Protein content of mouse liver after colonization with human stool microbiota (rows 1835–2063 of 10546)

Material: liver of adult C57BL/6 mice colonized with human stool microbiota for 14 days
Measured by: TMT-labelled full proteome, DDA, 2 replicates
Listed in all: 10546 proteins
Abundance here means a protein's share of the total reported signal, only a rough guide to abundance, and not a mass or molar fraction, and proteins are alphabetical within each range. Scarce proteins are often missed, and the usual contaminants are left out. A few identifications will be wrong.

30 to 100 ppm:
ATP-binding cassette sub-family C member 6 (Abcc6)
ATP-binding cassette sub-family F member 2 (Abcf2)
ATP-binding cassette sub-family F member 3 (Abcf3)
Arf-GAP with coiled-coil, ANK repeat and PH domain-containing protein 2 (Acap2)
Afamin (Afm)
Kynurenine formamidase (Afmid)
Protein argonaute-1 (Ago1)
A-kinase anchor protein 1, mitochondrial (Akap1)
Aldo-keto reductase family 1, member B10 (aldose reductase) (Akr1b10)
Alsin (Als2)
Apolipoprotein C-I (Apoc1)
Adenine phosphoribosyltransferase (Aprt)
ADP-ribosylation factor 4 (Arf4)
Rho GTPase-activating protein 5 (Arhgap5)
Rho GDP-dissociation inhibitor 2 (Arhgdib)
Actin-related protein 2/3 complex subunit 3 (Arpc3)
Tether containing UBX domain for GLUT4 (Aspscr1)
ATP synthase F(0) complex subunit k, mitochondrial (Atp5mk)
Bcl-2-associated transcription factor 1 (Bclaf1)
C2 domain-containing protein 2 (C2cd2)
Carbonic anhydrase 1 (Ca1)
Caspase-8 (Casp8)
Mitochondrial potassium channel (Ccdc51)
Cell division cycle 5-like protein (Cdc5l)
Centrosomal protein of 170 kDa (Cep170)
Citron Rho-interacting kinase (Cit)
C-type lectin domain family 4 member F (Clec4f)
CAP-Gly domain-containing linker protein 2 (Clip2)
Alpha-crystallin B chain (Cryab)
Tyrosine-protein kinase CSK (Csk)
Casein kinase II subunit alpha (Csnk2a1)
Copper homeostasis protein cutC homolog (Cutc)
Cytochrome P450 2C37 (Cyp2c37)
Drebrin-like protein (Dbnl)
DDB1- and CUL4-associated factor 11 (Dcaf11)
Probable ATP-dependent RNA helicase DDX17 (Ddx17)
ATP-dependent RNA helicase DDX42 (Ddx42)
Probable ATP-dependent RNA helicase DDX6 (Ddx6)
Protein DEK (Dek)
Dehydrogenase/reductase SDR family member 7 (Dhrs7)
Disks large homolog 1 (Dlg1)
DnaJ homolog subfamily B member 1 (Dnajb1)
Dedicator of cytokinesis protein 1 (Dock1)
Developmentally-regulated GTP-binding protein 2 (Drg2)
EF-hand domain-containing protein D2 (Efhd2)
Eukaryotic translation initiation factor 2B, subunit 3 (Eif2b3)
Eukaryotic translation initiation factor 3 subunit I (Eif3i)
Eukaryotic translation initiation factor 3 subunit K (Eif3k)
Elongator complex protein 1 (Elp1)
Erbin (Erbin)
Exocyst complex component 2 (Exoc2)
Exocyst complex component 5 (Exoc5)
Exocyst complex component 7 (Exoc7)
Exocyst complex component 8 (Exoc8)
Acyl-CoA (8-3)-desaturase (Fads1)
Peptidyl-prolyl cis-trans isomerase FKBP8 (Fkbp8)
Flotillin-2 (Flot2)
Dimethylaniline monooxygenase [N-oxide-forming] 2 (Fmo2)
Glucose-6-phosphate 1-dehydrogenase X (G6pdx)
Lysosomal alpha-glucosidase (Gaa)
Cyclin-G-associated kinase (Gak)
ARF GTPase-activating protein GIT1 (Git1)
Glutaredoxin-3 (Glrx3)
Guanine nucleotide-binding protein G(I)/G(S)/G(T) subunit beta-2 (Gnb2)
Guanine nucleotide-binding protein G(I)/G(S)/G(O) subunit gamma-7 (Gng7)
Glucosamine 6-phosphate N-acetyltransferase (Gnpnat1)
Golgi integral membrane protein 4 (Golim4)
Golgi-associated PDZ and coiled-coil motif-containing protein (Gopc)
Neuronal membrane glycoprotein M6-a (Gpm6a)
Growth factor receptor-bound protein 2 (Grb2)
Host cell factor 1 (Hcfc1)
Histone deacetylase 1 (Hdac1)
Protein deacetylase HDAC6 (Hdac6)
Haloacid dehalogenase-like hydrolase domain-containing 5 (Hdhd5)
E3 ubiquitin-protein ligase HECTD3 (Hectd3)
HECT domain E3 ubiquitin protein ligase 4 (Hectd4)
Probable E3 ubiquitin-protein ligase HERC4 (Herc4)
Signal peptide peptidase (Hm13)
Heterogeneous nuclear ribonucleoprotein A0 (Hnrnpa0)
Heterogeneous nuclear ribonucleoprotein A1 (Hnrnpa1)
Heterogeneous nuclear ribonucleoprotein L-like (Hnrnpll)
15-hydroxyprostaglandin dehydrogenase [NAD(+)] (Hpgd)
Histidine-rich glycoprotein (Hrg)
Heat shock-related 70 kDa protein 2 (Hspa2)
Immunoglobulin-binding protein 1 (Igbp1)
Interleukin enhancer-binding factor 2 (Ilf2)
Inositol polyphosphate 1-phosphatase (Inpp1)
Phosphatidylinositide phosphatase SAC2 (Inpp5f)
Insulin receptor (Insr)
Isochorismatase domain-containing protein 1 (Isoc1)
Isochorismatase domain-containing protein 2A (Isoc2a)
IST1 homolog (Ist1)
Kinesin-like protein KIF1A (Kif1a)
Kinesin light chain 1 (Klc1)
Laminin subunit alpha-2 (Lama2)
La-related protein 4 (Larp4)
Delta(14)-sterol reductase LBR (Lbr)
Legumain (Lgmn)
Putative RNA-binding protein Luc7-like 2 (Luc7l2)
Acyl-protein thioesterase 2 (Lypla2)
MAP kinase-activating death domain protein (Madd)
Beta-mannosidase (Manba)
Microtubule-associated protein RP/EB family member 1 (Mapre1)
Monoglyceride lipase (Mgll)
Mitochondrial intermediate peptidase (Mipep)
Methylmalonic aciduria type A homolog, mitochondrial (Mmaa)
Large ribosomal subunit protein bL28m (Mrpl28)
Small ribosomal subunit protein uS15m (Mrps15)
Large ribosomal subunit protein mL65 (Mrps30)
Small ribosomal subunit protein uS7m (Mrps7)
Translation initiation factor IF-2, mitochondrial (Mtif2)
Diphosphomevalonate decarboxylase (Mvd)
Myeloid-derived growth factor (Mydgf)
Myelin expression factor 2 (Myef2)
Nascent polypeptide-associated complex subunit alpha, muscle-specific form (Naca)
N-acetylneuraminate-9-phosphate synthase (Nans)
Neuroblastoma-amplified sequence (Nbas)
Neutral cholesterol ester hydrolase 1 (Nceh1)
NADH dehydrogenase [ubiquinone] 1 alpha subcomplex subunit 12 (Ndufa12)
NADH dehydrogenase [ubiquinone] 1 alpha subcomplex subunit 3 (Ndufa3)
NADH dehydrogenase [ubiquinone] iron-sulfur protein 4, mitochondrial (Ndufs4)
Protein NipSnap homolog 2 (Nipsnap2)
NLR family member X1 (Nlrx1)
Probable aminopeptidase NPEPL1 (Npepl1)
FMR1-interacting protein NUFIP2 (Nufip2)
Nucleoporin 205 (Nup205)
Nuclear pore membrane glycoprotein 210 (Nup210)
Nuclear pore complex protein Nup98-Nup96 (Nup98)
Palladin (Palld)
Palmdelphin (Palmd)
Protein mono-ADP-ribosyltransferase PARP9 (Parp9)
Poly(rC)-binding protein 2 (Pcbp2)
Protein-L-isoaspartate(D-aspartate) O-methyltransferase (Pcmt1)
Choline-phosphate cytidylyltransferase A (Pcyt1a)
cGMP-dependent 3',5'-cyclic phosphodiesterase (Pde2a)
Peroxisomal membrane protein 11A (Pex11a)
Peroxisomal ATPase PEX6 (Pex6)
Prefoldin subunit 2 (Pfdn2)
Phosphopentomutase (Pgm2)
Pleckstrin homology-like domain family B member 2 (Phldb2)
Plakophilin-2 (Pkp2)
1-phosphatidylinositol 4,5-bisphosphate phosphodiesterase beta-3 (Plcb3)
1-phosphatidylinositol 4,5-bisphosphate phosphodiesterase gamma-1 (Plcg1)
DNA-directed RNA polymerase II subunit RPB2 (Polr2b)
Protein phosphatase 1 regulatory subunit 21 (Ppp1r21)
Serine/threonine-protein phosphatase 2A 56 kDa regulatory subunit alpha isoform (Ppp2r5a)
Serine/threonine-protein phosphatase 5 (Ppp5c)
Serine/threonine-protein phosphatase 6 regulatory subunit 3 (Ppp6r3)
Palmitoyl-protein thioesterase 1 (Ppt1)
Peroxiredoxin-4 (Prdx4)
Pre-mRNA-processing factor 6 (Prpf6)
Proteasome activator complex subunit 4 (Psme4)
UV excision repair protein RAD23 homolog A (Rad23a)
E3 ubiquitin-protein ligase RBBP6 (Rbbp6)
RNA-binding protein 25 (Rbm25)
RNA-binding protein 26 (Rbm26)
Retinol-binding protein 4 (Rbp4)
Retinol dehydrogenase 14 (Rdh14)
Cis-retinol/3alpha hydroxysterol short-chain dehydrogenase-like protein (Rdh16f2)
Cis-retinol/androgen dehydrogenase type 3 (Rdh9)
Oligoribonuclease, mitochondrial (Rexo2)
GTP-binding protein Rheb (Rheb)
Regulating synaptic membrane exocytosis protein 1 (Rims1)
Ribosomal protein S6 kinase alpha-1 (Rps6ka1)
Ribosomal L1 domain-containing protein 1 (Rsl1d1)
SAP domain-containing ribonucleoprotein (Sarnp)
U4/U6.U5 tri-snRNP-associated protein 1 (Sart1)
Sodium channel protein type 2 subunit alpha (Scn2a)
Protein scribble homolog (Scrib)
Protein transport protein Sec16B (Sec16b)
Protein transport protein Sec23B (Sec23b)
Protein transport protein Sec61 subunit beta (Sec61b)
Neuronal-specific septin-3 (Septin3)
Septin-4 (Septin4)
Leukocyte elastase inhibitor A (Serpinb1a)
Serpin H1 (Serpinh1)
Splicing factor 3A subunit 3 (Sf3a3)
SH3 and multiple ankyrin repeat domains protein 2 (Shank2)
SH3 and multiple ankyrin repeat domains protein 3 (Shank3)
S-phase kinase-associated protein 1 (Skp1)
Solute carrier family 22 member 1 (Slc22a1)
Mitochondrial 2-oxodicarboxylate carrier (Slc25a21)
Sulfate anion transporter 1 (Slc26a1)
Sodium-driven chloride bicarbonate exchanger (Slc4a10)
Syntaphilin (Snph)
U2 small nuclear ribonucleoprotein B'' (Snrpb2)
NHP2-like protein 1 (Snu13)
Sorting nexin-6 (Snx6)
Spartin (Spart)
Mitochondrial inner membrane m-AAA protease component paraplegin (Spg7)
Squalene monooxygenase (Sqle)
Signal recognition particle receptor subunit beta (Srprb)
Serine/arginine repetitive matrix protein 2 (Srrm2)
Serine/arginine-rich splicing factor 6 (Srsf6)
Double-stranded RNA-binding protein Staufen homolog 1 (Stau1)
Serine/threonine-protein kinase 24 (Stk24)
Sulfotransferase 1B1 (Sult1b1)
Synapse-associated protein 1 (Syap1)
TAR DNA-binding protein 43 (Tardbp)
TBC1 domain family member 10B (Tbc1d10b)
Transducin beta-like protein 2 (Tbl2)
Transcription elongation regulator 1 (Tcerg1)
THO complex subunit 2 (Thoc2)
Thy-1 membrane glycoprotein (Thy1)
Transmembrane 9 superfamily member 4 (Tm9sf4)
Transmembrane emp24 domain-containing protein 5 (Tmed5)
Thioredoxin-related transmembrane protein 1 (Tmx1)
Tenascin XB (Tnxb)
Triple functional domain protein (Trio)
E3 ubiquitin-protein ligase TRIP12 (Trip12)
Alpha-taxilin (Txlna)
U2 snRNP-associated SURP motif-containing protein (U2surp)
Ubiquitin-ribosomal protein eL40 fusion protein (Uba52)
Ubiquitin domain-containing protein UBFD1 (Ubfd1)
Protein unc-13 homolog A (Unc13a)
Protein unc-45 homolog A (Unc45a)
Uroporphyrinogen decarboxylase (Urod)
Ubiquitin carboxyl-terminal hydrolase 15 (Usp15)
Vacuolar protein sorting-associated protein 18 homolog (Vps18)
VPS35 endosomal protein-sorting factor-like (Vps35l)
Vacuolar protein-sorting-associated protein 36 (Vps36)
Vacuolar protein sorting-associated protein 4A (Vps4a)
WD repeat-containing protein 11 (Wdr11)
Serine/threonine-protein kinase WNK1 (Wnk1)
Xaa-Pro aminopeptidase 1 (Xpnpep1)
X-ray repair cross-complementing protein 6 (Xrcc6)
Tyrosine--tRNA ligase, mitochondrial (Yars2)
YTH domain-containing family protein 3 (Ythdf3)
NFX1-type zinc finger-containing protein 1 (Znfx1)